# GOLGA4 GRIP domain-containing protein, Gallus gallus [A0A1D5NWZ3]

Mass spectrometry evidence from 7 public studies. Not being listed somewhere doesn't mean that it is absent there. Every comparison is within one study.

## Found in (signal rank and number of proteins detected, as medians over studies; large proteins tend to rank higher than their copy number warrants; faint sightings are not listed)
- bursa of Fabricius (Gallus gallus with Reticuloendotheliosis virus) | rank 1900 of 5600 (1 study)
- embryonic fibroblasts | rank 1300 of 2300 (1 study)
- DT40 cells | rank 2200 of 6100 (1 study)
- chondrogenic micromass culture | rank 2600 of 5900 (1 study)
- liver | rank 2500 of 5300 (1 study)

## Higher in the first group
- day 15 vs day 1 of chondrogenic culture — chondrogenic micromass cultures from chicken embryonic limb bud chondroprogenitor cells — 2.7-fold (n=3)
- day 6 vs day 1 of chondrogenic culture — chondrogenic micromass cultures from chicken embryonic limb bud chondroprogenitor cells — 1.7-fold (n=3)

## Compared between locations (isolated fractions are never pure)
- migrasomes (collagen) vs cell body — Gallus gallus embryo cells — 1.5-fold lower (n=3)
- migrasomes (trypsin) vs cell body — Gallus gallus embryo cells — 1.5-fold lower (n=2)

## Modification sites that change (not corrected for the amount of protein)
- S46 phosphorylation (A0A1D5PNT3): 4 h incubation at 37.8 °C vs diapause — chicken embryos (blastoderm) — 1.6-fold lower (n=3)